**tin-9.2 Mitochondrial import inner membrane translocase subunit Tim10B in Caenorhabditis elegans**

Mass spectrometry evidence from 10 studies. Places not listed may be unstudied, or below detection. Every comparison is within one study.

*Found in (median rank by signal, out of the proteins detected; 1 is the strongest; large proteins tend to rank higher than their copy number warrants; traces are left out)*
- larva  no. 1700 of 3300 (1 study)
- whole body  no. 2400 of 5100 (4 studies, 2100 to 3100)
- whole animal  no. 2300 of 4300 (1 study)
- gonad  no. 1800 of 2700 (1 study)
- whole organism  no. 3200 of 4800 (2 studies, 3100 to 3300)
- L4 larva  no. 3800 of 6000 (1 study)

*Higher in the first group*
- L3 larvae (exiting dauer) vs dauer larvae — whole daf-2(e1370) mutant Caenorhabditis elegans larvae — quantified only in L3 larva (n=3)